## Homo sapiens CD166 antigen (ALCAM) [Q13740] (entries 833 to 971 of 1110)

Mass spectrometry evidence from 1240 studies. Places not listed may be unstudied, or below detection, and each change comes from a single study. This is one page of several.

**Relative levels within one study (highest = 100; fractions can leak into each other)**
* A-498 cells 100, Caki-1 cells 53, ECRF24 cells 34, ACHN cells 28, down to Caki-2 cells 15
* SEM cells cell surface 100, TOM-1 cells cell surface 53, EBV B lymphoblastoid cells cell surface 25, BEL-1 cells cell surface 22, down to KOPN-8 cells cell surface 8
* Mono-Mac-6 cells 100, NB4 cells 97, OCI-AML5 cells 90, MM6 cells 90, down to UT-7 cells 5
* SH-4 cells 100, RPMI-7951 cells 85, SK-MEL-1 cells 34, A375 cells 16, down to SK-MEL-3 cells 7
* BE-13 cells 100, CCRF-SB cells 96, NALM-16 cells 93, PEER cells 88, down to ALL-PO cells 17
* TT cells 100, KYSE-270 cells 85, SU.86.86 cells 82, COR-L24 cells 19
* foreskin fibroblasts 100, embryonic stem cells 9
* PNT2 cells membranes 100, SK-BR-3 cells membranes 7
* NUGC cells 100, HFE cells 39
* fractions of trophectoderm stem cells: extracellular vesicles 100, nanovesicles 9, whole 4
* SK-N-AS cells 100, CAL-33 cells 91, HEK293T cells 24, Jurkat cells 9
* RPE1 cells 100, U2OS cells 63, HCT116 cells 14, HEK293T cells 11
* PH5CH hepatocytes 100, PLC/PRF/5 cells 71, SNU-182 cells 64, HLE cells 60, down to HuH-1 cells 8
* BLM cells 100, A431 cells 59, LPS141 cells 56, SK-MEL-147 cells 53, down to Jurkat cells 7
* Panc 10.05 cells 100, HPAC cells 75, SW1990 cells 60, PANC-1 cells 5, down to AsPC-1 cells 2
* U2OS cells 100, A549 cells 63, LNCaP cells 52, GAMG cells 48, down to K562 cells 1
* PH5CM-LTb1 cells 100, PH5CH-LTm cells 78, PH5CH cells 72, PLC/PRF/5 cells 51, down to HuH-1 cells 6
* NCI-H1975 cells culture medium 100, NCI-H1437 cells culture medium 75, NCI-H23 cells culture medium 7
* GIN31 cells 100, astrocytes 11, GIN8 cells 8, GIN28 cells 6
* GIN31 cells membranes 100, GIN8 cells membranes 20, GIN28 cells membranes 16, astrocytes membranes 16
* SK-OV-3 cells 100, IGROV1 cells 54, ES-2 cells 38, JHOC-5 cells 28, down to OVSAHO cells 3
* K562 cells 100, MOLM-16 cells 40, NOMO-1 cells 24
* BT-549 cells 100, MDA-MB-231 cells 39, MCF10A cells 15
* fractions of aorta: whole extract 100, anion exchange late peak 44, heparin cation exchange peak 17
* fractions of MDA-MB-231 cells: motile vesicles 100, blebbisomes 91, large extracellular vesicles 86, small extracellular vesicles 29

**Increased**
* long-term zinc treatment vs untreated — human 22Rv1 prostate cancer cells — 3.1× (n=3)
* 22Rv1 prostate cancer cells vs benign RWPE-1 cells, both in MEM — human 22Rv1 prostate cancer cells vs human RWPE-1 benign prostate epithelial cells — 2.6× (n=3)
* vemurafenib (24 h) vs untreated — human A375 melanoma cells — 2.6× (n=3)
* BRAF-inhibitor-resistant A375R vs parental A375, both DMSO-treated — BRAF-inhibitor-resistant human A375R melanoma cells selected with PLX4032 vs human A375 melanoma cells — 3.3× (n=4)
* gefitinib (48 h) vs untreated, both with control siRNA — human A431 epidermoid carcinoma cells — 1.3× (n=3)
* doxycycline-induced EWSR1-FLI1 knockdown vs untreated — human A673 Ewing sarcoma cells with doxycycline-inducible EWSR1-FLI1 shRNA — 3.5× (n=3)
* EBV infection (7 days) vs uninfected — primary B cells isolated from human peripheral blood and cultured — 1.5× (n=3)
* EBV infection (14 days) vs uninfected — primary B cells isolated from human peripheral blood and cultured — 2.1× (n=3)
* EBV infection (28 days) vs uninfected — primary B cells isolated from human peripheral blood and cultured — 2.9× (n=3)
* serum vs plasma — blood serum from human donors vs blood plasma from human donors — 2.3× (n=72)
* adipogenic differentiation (14 days) vs undifferentiated — human bone marrow-derived mesenchymal stromal cells expanded in culture — 2.2× (n=5)
* c9+FTLD-TDP vs healthy control — brain tissue from human donors — 1.5× (n=10)
* DZNep vs vehicle, mock-infected — primary normal human bronchial epithelial cells (NHBE) grown in culture — 1.8× (n=6)
* 20 µM E2 vs untreated — human BT474 breast cancer cells — 2.5× (n=4)
* BT-549 triple-negative breast cancer cells vs non-tumorigenic MCF-10A cells — human BT-549 breast cancer cells vs human MCF-10A breast epithelial cells — 6.3× (n=9)
* day 120 vs day 0 of differentiation — human cerebral organoids derived from stem cells — 1.4× (n=4)
* doxycycline-induced EWSR1-FLI1 knockdown vs untreated — human CHLA-10 Ewing sarcoma cells with doxycycline-inducible EWSR1-FLI1 shRNA — 1.6× (n=3)
* 1% O2 vs 20% O2 for 7 days — primary human coronary artery endothelial cells cultured for 7 days — 3× (n=5)
* neurons vs neural progenitor cells — cortical neurons differentiated from human induced pluripotent stem cells vs neural progenitor cells differentiated from human induced pluripotent stem cells — 7.5× (n=6)
* cortical organoids (IDMA medium) vs undifferentiated iPSCs — 10-week cortical organoids differentiated from human induced pluripotent stem cells vs human induced pluripotent stem cells (UCLiOO017-A-1 line) — 6.1× (n=3)
* cortical organoids (BrainPhys medium) vs undifferentiated iPSCs — 10-week cortical organoids differentiated from human induced pluripotent stem cells vs human induced pluripotent stem cells (UCLiOO017-A-1 line) — 4.9× (n=3)
* omipalisib vs DMSO — CT5-3hTERT cancer-associated fibroblast spheroids — 1.5× (n=3)
* STM METTL3 inhibitor vs DMSO — cultured human cells — 1.3× (n=4)
* 14 days of differentiation (PBS) vs undifferentiated — human neural stem cells differentiated in culture for 14 days vs human neural stem cells in culture — 2× (n=3)
* 3D bioreactor vs 2D plate culture, supermeres — conditioned medium of human DiFi colorectal cancer cells — 3.1× (n=3)
* embryoid body differentiation vs undifferentiated stem cells — embryoid bodies differentiated from human H9 embryonic stem cells vs human H9 embryonic stem cells — 1.5× (n=3)
* doxycycline-induced EWSR1-FLI1 knockdown vs untreated — human EW-7 Ewing sarcoma cells with doxycycline-inducible EWSR1-FLI1 shRNA — 1.7× (n=3)
* TSPAN2 overexpression vs CD63 overexpression — extracellular vesicles from human HEK-293T cells — 1.6× (n=3)
* cPDS vs untreated — human HEK293T cells — 1.5× (n=5)
* DMAC1 knockout vs wild type — human HEK293T cells — 1.6× (n=3)
* 10 µM tebufenpyrad vs DMSO solvent control, 24 h — culture medium of differentiated human HepaRG cells — 2.1× (n=3)
* HNF4A DNA-binding domain deletion vs wild type, at day 16 — immature hepatocytes (day 16 of differentiation) derived from human embryonic stem cells — 1.7× (n=4)
* simvastatin (25 µM, 48 h) vs vehicle control — human HepG2 cells — 2.2× (n=3, technical repeats)
* NCGC-6782 (1 µM, 24 h) vs DMSO — human HT-1080 cells — 1.8× (n=4)
* PHD2 and GSTP1 double knockout vs control — human HT29 colorectal cancer cells — 2.3× (n=3)
* Ngn2-induced neurons (18 days) vs hiPSCs — human hiPSC-derived Ngn2-induced neurons vs human hiPSCs — 9.4× (n=2)
* 9 days of differentiation vs undifferentiated iPSCs — human iPSC-derived NGN2-induced glial-free excitatory neurons (igNeurons) differentiated from iPSCs — 10× (n=3)
* day 40 neurons vs undifferentiated iPSCs — human iPSC-derived NGN2-induced glial-free excitatory neurons (igNeurons) differentiated from iPSCs — 16× (n=3)
* day 7 of neuronal induction vs undifferentiated iPSCs — human iPSC-derived cells carrying doxycycline-inducible NGN2, cultured feeder-free — 7.3× (n=3)
* day 14 of neuronal induction vs undifferentiated iPSCs — human iPSC-derived cells carrying doxycycline-inducible NGN2, cultured feeder-free — 13× (n=3)
* iPSC-derived endothelial cells (day 21) vs undifferentiated iPSCs — human iPSC-derived endothelial cells vs human induced pluripotent stem cells — 2.1× (n=3)
* day 17 of differentiation vs day 0 — human induced pluripotent stem cells differentiated into keratinocytes in culture — 3.1× (n=5)
* day 7 of neuronal differentiation vs undifferentiated iPSCs — human KOLF2.1J iPSCs differentiated into neurons in culture — 16× (n=5)
* day 10 of neuronal differentiation vs undifferentiated iPSCs — human KOLF2.1J iPSCs differentiated into neurons in culture — 21× (n=5)
* day 14 of neuronal differentiation vs undifferentiated iPSCs — human KOLF2.1J iPSCs differentiated into neurons in culture — 34× (n=5)
* day 21 of neuronal differentiation vs undifferentiated iPSCs — human KOLF2.1J iPSCs differentiated into neurons in culture — 38× (n=5)
* day 28 of neuronal differentiation vs undifferentiated iPSCs — human KOLF2.1J iPSCs differentiated into neurons in culture — 40× (n=5)
* day 5 vs day 0 of doxycycline-induced NGN3 differentiation — human NGN3-inducible iPSC-derived neurons (NGN3m line) differentiated in culture — 25× (n=3)
* day 5 vs day 3 of doxycycline-induced NGN3 differentiation — human NGN3-inducible iPSC-derived neurons (NGN3m line) differentiated in culture — 470× (n=3)
* day 9 of differentiation vs day 0 iPSCs — human Ff-I01 iPSCs differentiated into hepatocyte-like cells in 2D culture — 1.9× (n=3)
* day 11 of differentiation vs day 0 iPSCs — human Ff-I01 iPSCs differentiated into hepatocyte-like cells in 2D culture — 3.2× (n=3)
* day 13 of differentiation vs day 0 iPSCs — human Ff-I01 iPSCs differentiated into hepatocyte-like cells in 2D culture — 6.7× (n=3)
* day 17 of differentiation vs day 0 iPSCs — human Ff-I01 iPSCs differentiated into hepatocyte-like cells in 2D culture — 6.6× (n=2)
* day 21 of differentiation vs day 0 iPSCs — human Ff-I01 iPSCs differentiated into hepatocyte-like cells in 2D culture — 3.2× (n=3)
* chronic BRAF-inhibitor resistant vs parental, both DMSO-treated — human K029A melanoma cells — 6.3× (n=3)
* day 34 vs day 22 of differentiation — kidney organoids differentiated from human induced pluripotent stem cells — 2.1× (n=3)
* severe alcohol-related hepatitis vs healthy liver — RIPA-soluble protein fraction of human liver tissue — 1.5× (n=11)
* day 15 of differentiation vs day 0, wild type — human LUHMES cells differentiated towards neurons in culture — quantified only in WT day 15 (n=3)
* co-culture with neural progenitor cells vs spheroids alone — human MCF-7 breast cancer cells FACS-sorted from 3D spheroids — 1.5× (n=4)
* fulvestrant (15 days) vs untreated — human MCF7 breast cancer cells — 16× (n=3)
* cisplatin-resistant vs cisplatin-sensitive — human MDA-MB-231 triple-negative breast cancer cells — 1.6× (n=3)
* NEDD4 siRNA knockdown vs control siRNA — human MDA-MB-231 breast cancer cells — 1.4× (n=3)
* palbociclib (7 days) vs DMSO, in serum-containing medium — human MDA-MB-231 breast cancer cells — 1.5× (n=2)
* palbociclib (7 days) vs DMSO — serum-free culture medium of human MDA-MB-231 breast cancer cells — 1.3× (n=3)
* MDA-MB-231 triple-negative breast cancer cells vs non-tumorigenic MCF-10A cells — human MDA-MB-231 breast cancer cells vs human MCF-10A breast epithelial cells — 2.4× (n=9)
* doxycycline-induced EWSR1-FLI1 knockdown vs untreated — human MHH-ES-1 Ewing sarcoma cells with doxycycline-inducible EWSR1-FLI1 shRNA — 1.6× (n=3)
* CAF-induced MDSC vs immature dendritic cells — monocyte-derived myeloid cells from healthy human blood donors — 1.7× (n=3)
* RMC-7977 (168 h) vs DMSO — human PANC-1 pancreatic cancer cells — 1.9× (n=3)
* doxycycline-induced EWSR1-FLI1 knockdown vs untreated — human POE Ewing sarcoma cells with doxycycline-inducible EWSR1-FLI1 shRNA — 1.5× (n=3)
* day 3 vs day 0 of neuronal induction, 2D culture — human ReNcell neural stem cells differentiated into neurons — 1.9× (n=2)
* day 8 vs day 0 of neuronal induction, 2D culture — human ReNcell neural stem cells differentiated into neurons — 3.7× (n=2)
* day 18 vs day 0 of neuronal induction, 2D culture — human ReNcell neural stem cells differentiated into neurons — 3.1× (n=2)
* day 3 vs day 0 of neuronal induction, 3D culture — human ReNcell neural stem cells differentiated into neurons — 1.9× (n=2); this study has 2 more such comparisons
* 48 h after enzymatic dissociation vs undissociated monolayer — human induced pluripotent stem cell-derived retinal pigment epithelium monolayers — 2.4× (n=3)
* palbociclib alone (enlarged) vs palbociclib plus Torin1 for 6 days — human RPE1 cells arrested in G1 with palbociclib — 1.3× (n=3)
* 10 µM TBBPA vs DMSO (8 days) — in vitro differentiated human SGBS adipocytes — 1.8× (n=4)
* retinoic acid in 10% FBS for 6 days vs undifferentiated — human SH-SY5Y neuroblastoma cells — 1.5× (n=3)
* retinoic acid then retinoic acid plus TPA in 10% FBS for 6 days vs undifferentiated — human SH-SY5Y neuroblastoma cells — 1.8× (n=3)
* retinoic acid then retinoic acid plus TPA in 3% FBS for 6 days vs undifferentiated — human SH-SY5Y neuroblastoma cells — 1.5× (n=3)
* 3D culture vs 2D culture — human SK-HEP-1 hepatocellular carcinoma cells — 1.5× (n=4)
* hypoxia vs normoxia, both at pH 7.4 — human SW1222 colorectal cancer cells — 1.5× (n=3)
* day 90 vs day 60 — intact dorsal forebrain-enriched telencephalic organoids grown from human H9 embryonic stem cells — 1.6× (n=3)
* semantic dementia vs non-demented controls — laser-microdissected grey matter of temporal cortex from human post-mortem brain — 1.6× (n=22)
* TNF plus cycloheximide (4 h) vs before treatment — culture supernatant of human THP-1 cells — 2.7× (n=4)
* 2% DMSO vs N2B27 medium without DMSO — human naive pluripotent stem cells differentiated in 2D culture toward trophectoderm — 2.3×
* temozolomide for 6 days vs untreated — human U251 glioblastoma cells under continuous temozolomide treatment — 1.6× (n=5)
* temozolomide for 10 days vs untreated — human U251 glioblastoma cells under continuous temozolomide treatment — 1.6× (n=5)
* recipients 4 weeks after transplantation vs donors before transplantation — urine of people in living kidney transplantation — 2.1× (n=23)
* recipients 1 year after transplantation vs donors before transplantation — urine of people in living kidney transplantation — 2.9× (n=4)
* reconditioning with whole blood vs decellularized — tissue-engineered human veins — 1.3× (n=15)

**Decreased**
* PeS-9 (4 µM, 48 h) vs DMSO vehicle — human 22Rv1 prostate cancer cells — 1.8× (n=3)
* CR-1-31-B (10 nM, 36 h) vs DMSO — BRAF-inhibitor-resistant human A375R melanoma cells selected with PLX4032 — 2× (n=4)
* actinomycin D + nutlin-3a vs untreated — human A549 lung carcinoma cells (lysate) — 5.1× (n=3)
* adrenocortical tumour vs normal adrenal tissue — adrenal gland tissue from children — 3.5× (n=32)
* EBV infection (2 days) vs uninfected — primary B cells isolated from human peripheral blood and cultured — 1.4× (n=3)
* SARS-CoV-2 infection (24 h) vs mock — human Calu-3 cells — 1.4× (n=3)
* 0.1% blood spike-in vs no blood — cerebrospinal fluid from human donors — 1.8× (n=4)
* 1% blood spike-in vs no blood — cerebrospinal fluid from human donors — 3.2× (n=4)
* subarachnoid hemorrhage vs control — cerebrospinal fluid from human patients — 1.8× (n=4)
* doxycycline-induced EWSR1-ERG knockdown vs untreated — human CHLA-25 Ewing sarcoma cells with doxycycline-inducible EWSR1-ERG shRNA — 3× (n=3)
* colorectal cancer vs adenoma — colorectal carcinoma tissue vs colorectal adenoma tissue — 1.7× (n=30)
* conversion into adipocyte-like cells vs non-converted fibroblasts — normal human dermal fibroblasts cultured in vitro — 17× (n=6)
* 30 days of differentiation vs undifferentiated stem cells — human neocortex-derived neuroepithelial stem cell cultures — 1.5× (n=3)
* 90 days of differentiation vs undifferentiated stem cells — human neocortex-derived neuroepithelial stem cell cultures — 1.5× (n=3)
* Barrett's esophagus vs normal esophagus — esophageal biopsies from humans — 3.4× (n=5)
* STIL vs FOXJ1-negative epithelium — laser-microdissected epithelial cells from human fallopian tube lesions and high-grade serous carcinoma — 1.7× (n=8)
* invasive carcinoma vs FOXJ1-negative epithelium — laser-microdissected epithelial cells from human fallopian tube lesions and high-grade serous carcinoma — 7.9× (n=6)
* gefitinib-resistant HCC827/GR vs parental HCC827 — human HCC827 lung adenocarcinoma cells — 1.8× (n=3)
* TGFB1 (10 ng/mL, 48 h) vs untreated — human HCCLM3 hepatocellular carcinoma cells — 1.8× (n=3)
* BRG1 knockout after 8 months vs early time point — human HCT116 colorectal cancer cells — 3.3× (n=2)
* hypoxia (1% O2, 1 week) vs normoxia (21% O2) — human HEK293 wild-type cells — 1.5× (n=3)
* OX40L overexpression vs wild type — human HEK293T cells — 2× (n=4)
* MG132 vs DMSO in cysteine-free medium — human HEK293T cells — 1.7× (n=4)
* HNF4A SUMO consensus motif mutant (K365R, D367A) vs wild type, at day 9 — hepatic progenitor cells (day 9 of differentiation) derived from human embryonic stem cells — 1.9× (n=4)